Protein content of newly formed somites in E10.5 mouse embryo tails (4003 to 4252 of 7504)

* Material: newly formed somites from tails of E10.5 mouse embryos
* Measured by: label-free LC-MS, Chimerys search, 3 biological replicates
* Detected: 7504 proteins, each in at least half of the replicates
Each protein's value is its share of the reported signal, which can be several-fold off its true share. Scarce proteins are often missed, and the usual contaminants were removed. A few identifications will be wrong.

4003. Shcbp1 (SHC SH2 domain-binding protein 1) [13 ppm]
4004. Ghitm (Growth hormone-inducible transmembrane protein) [13 ppm]
4005. Srpk2 (SRSF protein kinase 2) [13 ppm]
4006. Wdr55 (WD repeat-containing protein 55) [13 ppm]
4007. Cyria (CYFIP-related Rac1 interactor A) [13 ppm]
4008. Igfbp4 (Insulin-like growth factor-binding protein 4) [13 ppm]
4009. Mcl1 (Induced myeloid leukemia cell differentiation protein Mcl-1 homolog) [13 ppm]
4010. Agl (Amylo-1,6-glucosidase, 4-alpha-glucanotransferase) [13 ppm]
4011. Sestd1 (SEC14 domain and spectrin repeat-containing protein 1) [13 ppm]
4012. Inpp5f (Phosphatidylinositide phosphatase SAC2) [13 ppm]
4013. Ltbp1 (Latent-transforming growth factor beta-binding protein 1) [13 ppm]
4014. Arid4b (AT-rich interactive domain-containing protein 4B) [13 ppm]
4015. Fdx1 (Adrenodoxin, mitochondrial) [13 ppm]
4016. Spdl1 (Protein Spindly) [13 ppm]
4017. Appl2 (Putative uncharacterized protein) [13 ppm]
4018. Tmed5 (Transmembrane emp24 protein transport domain containing 5) [13 ppm]
4019. C1d (Nuclear nucleic acid-binding protein C1D) [13 ppm]
4020. Dag1 (Dystroglycan 1) [13 ppm]
4021. Dffa (DNA fragmentation factor subunit alpha) [13 ppm]
4022. Kdm4a (Lysine-specific demethylase 4A) [13 ppm]
4023. Ak6 (Adenylate kinase isoenzyme 6) [13 ppm]
4024. Ccdc93 (Coiled-coil domain-containing protein 93) [13 ppm]
4025. Mpdu1 (Mannose-P-dolichol utilization defect 1) [13 ppm]
4026. Fmnl2 (Formin-like protein 2) [13 ppm]
4027. Rere (Arginine-glutamic acid dipeptide repeats protein) [13 ppm]
4028. Eml2 (Echinoderm microtubule-associated protein-like 2) [13 ppm]
4029. Hs1bp3 (HCLS1-binding protein 3) [13 ppm]
4030. Kat14 (Cysteine-rich protein 2-binding protein) [13 ppm]
4031. Med4 (Mediator of RNA polymerase II transcription subunit 4) [13 ppm]
4032. Nfxl1 (Nuclear transcription factor, X-box-binding-like 1) [13 ppm]
4033. Yju2 (Splicing factor YJU2) [13 ppm]
4034. Gyg (Glycogenin) [13 ppm]
4035. Ankrd52 (Serine/threonine-protein phosphatase 6 regulatory ankyrin repeat subunit C) [13 ppm]
4036. Abhd10 (Palmitoyl-protein thioesterase ABHD10, mitochondrial) [13 ppm]
4037. Aurka (Aurora kinase A, isoform CRA_b) [13 ppm]
4038. Dab2 (Disabled homolog 2) [13 ppm]
4039. Lclat1 (Lclat1 protein) [13 ppm]
4040. Lgmn (Legumain) [13 ppm]
4041. Aldh1b1 (Aldehyde dehydrogenase X, mitochondrial) [13 ppm]
4042. Stx8 (Syntaxin-8) [13 ppm]
4043. Nenf (Neudesin) [13 ppm]
4044. Numb (Protein numb homolog) [13 ppm]
4045. Rsl24d1 (Probable ribosome biogenesis protein RLP24) [13 ppm]
4046. Dnajb6 (DnaJ homolog subfamily B member 6) [13 ppm]
4047. Clstn1 (Calsyntenin-1) [13 ppm]
4048. Tfap4 (Activator protein 4) [13 ppm]
4049. Hebp2 (Heme-binding protein 2) [13 ppm]
4050. Nepro (Nucleolus and neural progenitor protein) [13 ppm]
4051. Vps33a (Vacuolar protein sorting-associated protein 33A) [13 ppm]
4052. Rp2 (Protein XRP2) [13 ppm]
4053. Chn1 (N-chimaerin) [13 ppm]
4054. Rela (Transcription factor p65) [13 ppm]
4055. Hjurp (Holliday junction recognition protein) [13 ppm]
4056. Ajuba (LIM domain-containing protein ajuba) [13 ppm]
4057. Dmac2l (ATP synthase subunit s, mitochondrial) [13 ppm]
4058. Pias2 (E3 SUMO-protein ligase PIAS2) [13 ppm]
4059. Arvcf (Splicing regulator ARVCF) [13 ppm]
4060. Preb (Prolactin regulatory element binding, isoform CRA_c) [13 ppm]
4061. Tax1bp3 (Tax1-binding protein 3) [13 ppm]
4062. Sypl (MARVEL domain-containing protein) [13 ppm]
4063. Nsmce4a (MCG1618, isoform CRA_c) [13 ppm]
4064. Colec12 (Collectin-12) [13 ppm]
4065. Shroom3 (Protein Shroom3) [13 ppm]
4066. Neu1 (Neuraminidase 1, isoform CRA_a) [13 ppm]
4067. Ccdc85c (Coiled-coil domain-containing protein 85C) [13 ppm]
4068. Peg10 (Retrotransposon-derived protein PEG10) [13 ppm]
4069. Fhip2a (FHF complex subunit HOOK interacting protein 2A) [13 ppm]
4070. Q8C5K5 (Uncharacterized protein CXorf38 homolog) [13 ppm]
4071. Sqle (Squalene monooxygenase) [13 ppm]
4072. Gtse1 (G two S phase expressed protein 1, isoform CRA_a) [13 ppm]
4073. Jmy (Junction-mediating and -regulatory protein) [13 ppm]
4074. Mrpl48 (39S ribosomal protein L48, mitochondrial) [13 ppm]
4075. Sdhaf2 (Succinate dehydrogenase assembly factor 2, mitochondrial) [13 ppm]
4076. Arl14ep (ARL14 effector protein) [13 ppm]
4077. Rabggtb (Geranylgeranyl transferase type-2 subunit beta) [13 ppm]
4078. Pde6d (Retinal rod rhodopsin-sensitive cGMP 3',5'-cyclic phosphodiesterase subunit delta) [13 ppm]
4079. Ntan1 (Protein N-terminal asparagine amidohydrolase) [13 ppm]
4080. Gpn3 (GPN-loop GTPase 3) [13 ppm]
4081. Nrm (Nurim) [12 ppm]
4082. Irf3 (Interferon regulatory factor 3, isoform CRA_a) [12 ppm]
4083. Rpp25l (Ribonuclease P protein subunit p25-like protein) [12 ppm]
4084. Erbb2 (Receptor tyrosine-protein kinase erbB-2) [12 ppm]
4085. Prpf18 (Pre-mRNA-splicing factor 18) [12 ppm]
4086. Itpk1 (Inositol-tetrakisphosphate 1-kinase) [12 ppm]
4087. ND5 (NADH-ubiquinone oxidoreductase chain 5) [12 ppm]
4088. B3galt6 (Beta-1,3-galactosyltransferase 6) [12 ppm]
4089. Micos13 (MICOS complex subunit MIC13) [12 ppm]
4090. 9530068E07Rik (Keratinocyte-associated transmembrane protein 2) [12 ppm]
4091. Gprasp1 (G-protein coupled receptor-associated sorting protein 1) [12 ppm]
4092. Naaa (Putative uncharacterized protein) [12 ppm]
4093. Ikbkg (Inhibitor of kappaB kinase gamma) [12 ppm]
4094. Cd93 (Complement component C1q receptor) [12 ppm]
4095. Homer1 (Homer protein homolog 1) [12 ppm]
4096. Nol4l (Nucleolar protein 4-like) [12 ppm]
4097. Ercc2 (General transcription and DNA repair factor IIH helicase subunit XPD) [12 ppm]
4098. Klhl11 (Kelch-like 11 (Drosophila)) [12 ppm]
4099. Pank4 (4'-phosphopantetheine phosphatase) [12 ppm]
4100. Cox6a1 (Cytochrome c oxidase subunit 6A, mitochondrial) [12 ppm]
4101. Edrf1 (Erythroid differentiation-related factor 1) [12 ppm]
4102. Utp23 (rRNA-processing protein UTP23 homolog) [12 ppm]
4103. Clcn5 (H(+)/Cl(-) exchange transporter 5) [12 ppm]
4104. Polr2j (DNA-directed RNA polymerase II subunit RPB11) [12 ppm]
4105. Vma22 (Vacuolar ATPase assembly protein VMA22) [12 ppm]
4106. Cdk2ap1 (Cyclin-dependent kinase 2-associated protein 1) [12 ppm]
4107. Nrp1 (Neuropilin-1) [12 ppm]
4108. Dapk3 (Death-associated kinase 3, isoform CRA_a) [12 ppm]
4109. Armh3 (Armadillo-like helical domain-containing protein 3) [12 ppm]
4110. Tgfbr1 (Receptor protein serine/threonine kinase) [12 ppm]
4111. Afg3l1 (Mitochondrial inner membrane m-AAA protease component AFG3L1) [12 ppm]
4112. Tdg (G/T mismatch-specific thymine DNA glycosylase) [12 ppm]
4113. Chmp2a (Charged multivesicular body protein 2a) [12 ppm]
4114. Alg11 (Mannosyltransferase IV(V)) [12 ppm]
4115. Nsmaf (Protein FAN) [12 ppm]
4116. Arrb2 (Arrestin, beta 2) [12 ppm]
4117. Sqstm1 (Sequestosome-1) [12 ppm]
4118. Pkn1 (Serine/threonine-protein kinase N1) [12 ppm]
4119. Apoo (MICOS complex subunit Mic26) [12 ppm]
4120. Casp7 (Caspase-7) [12 ppm]
4121. Gga3 (ADP-ribosylation factor-binding protein GGA3) [12 ppm]
4122. Tacc2 (Putative uncharacterized protein) [12 ppm]
4123. Atpaf1 (ATP synthase mitochondrial F1 complex assembly factor 1) [12 ppm]
4124. Mtmr4 (Phosphatidylinositol-3,5-bisphosphate 3-phosphatase MTMR4) [12 ppm]
4125. Fndc3c1 (Fibronectin type III domain containing protein 3C1) [12 ppm]
4126. Nptn (Neuroplastin) [12 ppm]
4127. Eya3 (Eyes absent homolog) [12 ppm]
4128. Stat5b (Signal transducer and activator of transcription 5B) [12 ppm]
4129. Dnajb12 (DnaJ homolog subfamily B member 12) [12 ppm]
4130. Hmg20b (SWI/SNF-related matrix-associated actin-dependent regulator of chromatin subfamily E member 1-related) [12 ppm]
4131. Mtfr1l (Mitochondrial fission regulator 1-like) [12 ppm]
4132. Wdr89 (WD repeat-containing protein 89) [12 ppm]
4133. Tamm41 (Phosphatidate cytidylyltransferase, mitochondrial) [12 ppm]
4134. Mgat2 (Putative uncharacterized protein) [12 ppm]
4135. Gpx3 (Glutathione peroxidase 3) [12 ppm]
4136. Heatr5b (HEAT repeat-containing protein 5B) [12 ppm]
4137. Gulp1 (PTB domain-containing engulfment adapter protein 1) [12 ppm]
4138. Pcdh19 (Protocadherin-19) [12 ppm]
4139. Cdc45 (Cell division cycle 45 homolog (S. cerevisiae)-like) [12 ppm]
4140. Tut7 (Terminal uridylyltransferase 7) [12 ppm]
4141. Zfp706 (Zinc finger protein 706) [12 ppm]
4142. Fut11 (Fucosyltransferase 11) [12 ppm]
4143. Coq6 (Ubiquinone biosynthesis monooxygenase COQ6, mitochondrial) [12 ppm]
4144. Igf2 (Insulin-like growth factor 2) [12 ppm]
4145. Scamp1 (Secretory carrier-associated membrane protein) [12 ppm]
4146. Tbcel (Tubulin-specific chaperone cofactor E-like protein) [12 ppm]
4147. Bud13 (BUD13 homolog) [12 ppm]
4148. Dph2 (2-(3-amino-3-carboxypropyl)histidine synthase subunit 2) [12 ppm]
4149. Mier1 (Mesoderm induction early response protein 1) [12 ppm]
4150. Chmp6 (Charged multivesicular body protein 6) [12 ppm]
4151. Ints12 (Integrator complex subunit 12) [12 ppm]
4152. Fgd1 (FYVE, RhoGEF and PH domain-containing protein 1) [12 ppm]
4153. Acp6 (Lysophosphatidic acid phosphatase type 6) [12 ppm]
4154. Lrrn1 (Leucine-rich repeat neuronal protein 1) [12 ppm]
4155. Aven (Cell death regulator Aven) [12 ppm]
4156. Scaf1 (Splicing factor, arginine/serine-rich 19) [12 ppm]
4157. Med8 (Mediator of RNA polymerase II transcription subunit 8) [12 ppm]
4158. Nsun5 (28S rRNA (cytosine-C(5))-methyltransferase) [12 ppm]
4159. Ubr3 (E3 ubiquitin-protein ligase UBR3) [12 ppm]
4160. Spen (Msx2-interacting protein) [12 ppm]
4161. Evl (Ena/VASP-like protein) [12 ppm]
4162. Washc1 (WASH complex subunit 1) [12 ppm]
4163. Zfp36l1 (Putative uncharacterized protein) [12 ppm]
4164. Dusp12 (Dual specificity protein phosphatase 12) [12 ppm]
4165. Phrf1 (PHD and RING finger domain-containing protein 1) [12 ppm]
4166. Trp53rkb (MCG14605, isoform CRA_c) [12 ppm]
4167. Sin3b (Putative uncharacterized protein) [12 ppm]
4168. Brd8 (Bromodomain-containing protein 8) [12 ppm]
4169. Pdzd8 (PDZ domain-containing protein 8) [12 ppm]
4170. Cwc25 (Pre-mRNA-splicing factor CWC25 homolog) [12 ppm]
4171. Nsmce1 (Non-SMC element 1 homolog (S. cerevisiae), isoform CRA_b) [12 ppm]
4172. Ctu1 (Cytoplasmic tRNA 2-thiolation protein 1) [12 ppm]
4173. Tomm5 (Mitochondrial import receptor subunit TOM5 homolog) [12 ppm]
4174. Abl1 (Tyrosine-protein kinase) [12 ppm]
4175. Pak3 (PAK3cb protein) [12 ppm]
4176. Abhd12 (Lysophosphatidylserine lipase ABHD12) [12 ppm]
4177. Sec24a (Protein transport protein Sec24A) [12 ppm]
4178. Pggt1b (Protein geranylgeranyltransferase type I, beta subunit) [12 ppm]
4179. Pcgf2 (Polycomb group RING finger protein 2) [12 ppm]
4180. Dtd2 (D-aminoacyl-tRNA deacylase 2) [12 ppm]
4181. Eml3 (Echinoderm microtubule-associated protein-like 3) [12 ppm]
4182. Ncoa6 (Nuclear receptor coactivator 6) [12 ppm]
4183. Exosc3 (Uncharacterized protein) [12 ppm]
4184. Syf2 (Pre-mRNA-splicing factor SYF2) [12 ppm]
4185. Acp2 (Lysosomal acid phosphatase) [12 ppm]
4186. Lpgat1 (MKIAA0205 protein) [12 ppm]
4187. Gxylt1 (Glucoside xylosyltransferase 1) [12 ppm]
4188. Sdf2 (Stromal cell-derived factor 2) [12 ppm]
4189. Cdebp (CDE1-binding protein CDEBP) [11 ppm]
4190. Rmnd5a (E3 ubiquitin-protein ligase RMND5A) [11 ppm]
4191. Chchd4 (Mitochondrial intermembrane space import and assembly protein 40) [11 ppm]
4192. Fech (Ferrochelatase, mitochondrial) [11 ppm]
4193. Mrps14 (Small ribosomal subunit protein uS14m) [11 ppm]
4194. Chm (Rab proteins geranylgeranyltransferase component A 1) [11 ppm]
4195. Cdan1 (Codanin-1) [11 ppm]
4196. Zbed6 (Zinc finger BED domain-containing protein 6) [11 ppm]
4197. Atg3 (Ubiquitin-like-conjugating enzyme ATG3) [11 ppm]
4198. Rbsn (Rabenosyn-5) [11 ppm]
4199. Ppp2r5a (Putative uncharacterized protein) [11 ppm]
4200. Katna1 (Katanin p60 ATPase-containing subunit A1) [11 ppm]
4201. Ccnt1 (Cyclin-T1) [11 ppm]
4202. Gabpb1 (GA-binding protein subunit beta-1) [11 ppm]
4203. Slc7a6 (Y+L amino acid transporter 2) [11 ppm]
4204. Znf609 (Zinc finger protein 609) [11 ppm]
4205. Echdc1 (Ethylmalonyl-CoA decarboxylase) [11 ppm]
4206. Leng8 (Leukocyte receptor cluster (LRC) member 8, isoform CRA_a) [11 ppm]
4207. Mtmr9 (Myotubularin-related protein 9) [11 ppm]
4208. Serpine2 (Glia-derived nexin) [11 ppm]
4209. Zdhhc13 (Palmitoyltransferase ZDHHC13) [11 ppm]
4210. Cdkn2aipnl (CDKN2AIP N-terminal-like protein) [11 ppm]
4211. Med22 (Mediator of RNA polymerase II transcription subunit 22) [11 ppm]
4212. Q3TV85 (Ras-related protein Rab-34) [11 ppm]
4213. Dach1 (Dachshund homolog 1) [11 ppm]
4214. Fsaf1 (40S small subunit processome assembly factor 1) [11 ppm]
4215. Dusp3 (Dual-specificity protein phosphatase 3) [11 ppm]
4216. Kdm6a (Lysine-specific demethylase 6A) [11 ppm]
4217. Qrsl1 (Glutamyl-tRNA(Gln) amidotransferase subunit A, mitochondrial) [11 ppm]
4218. Med19 (Mediator of RNA polymerase II transcription subunit 19) [11 ppm]
4219. Ap5m1 (AP-5 complex subunit mu-1) [11 ppm]
4220. Golt1b (Vesicle transport protein GOT1B) [11 ppm]
4221. gag-pro-pol (Gag-pro-pol polyprotein) [11 ppm]
4222. Ddx3y (ATP-dependent RNA helicase DDX3Y) [11 ppm]
4223. Recql (ATP-dependent DNA helicase Q1) [11 ppm]
4224. Nradd (Death domain-containing membrane protein NRADD) [11 ppm]
4225. Mllt10 (Protein AF-10) [11 ppm]
4226. Uqcc2 (Ubiquinol-cytochrome c reductase complex assembly factor 2) [11 ppm]
4227. Lrrc58 (Leucine-rich repeat-containing protein 58) [11 ppm]
4228. Eef1akmt2 (EEF1A lysine methyltransferase 2) [11 ppm]
4229. Tom1 (Putative uncharacterized protein) [11 ppm]
4230. Carmil1 (F-actin-uncapping protein LRRC16A) [11 ppm]
4231. Ythdc2 (3'-5' RNA helicase YTHDC2) [11 ppm]
4232. Ppt2 (Lysosomal thioesterase PPT2) [11 ppm]
4233. Gosr2 (Golgi SNAP receptor complex member 2) [11 ppm]
4234. Heatr5a (HEAT repeat-containing protein 5A) [11 ppm]
4235. Epcam (Epithelial cell adhesion molecule) [11 ppm]
4236. Bin3 (Putative uncharacterized protein) [11 ppm]
4237. Tmem132a (Transmembrane protein 132A) [11 ppm]
4238. Rnf220 (E3 ubiquitin-protein ligase Rnf220) [11 ppm]
4239. Mtif2 (Translation initiation factor IF-2, mitochondrial) [11 ppm]
4240. Nme3 (Nucleoside diphosphate kinase 3) [11 ppm]
4241. Tbc1d9b (TBC1 domain family member 9B) [11 ppm]
4242. Smim12 (Small integral membrane protein 12) [11 ppm]
4243. Tubgcp4 (Gamma-tubulin complex component) [11 ppm]
4244. Rufy3 (Protein RUFY3) [11 ppm]
4245. Trmt10a (tRNA methyltransferase 10 homolog A) [11 ppm]
4246. Wbp4 (WW domain-binding protein 4) [11 ppm]
4247. Htra2 (Putative uncharacterized protein) [11 ppm]
4248. Ing4 (Inhibitor of growth protein 4) [11 ppm]
4249. Rhpn2 (Rhophilin-2) [11 ppm]
4250. Cyhr1 (Cysteine and histidine-rich protein 1) [11 ppm]
4251. Arfip2 (Arfaptin-2) [11 ppm]
4252. Ppp1r1a (Protein phosphatase 1 regulatory subunit 1A) [11 ppm]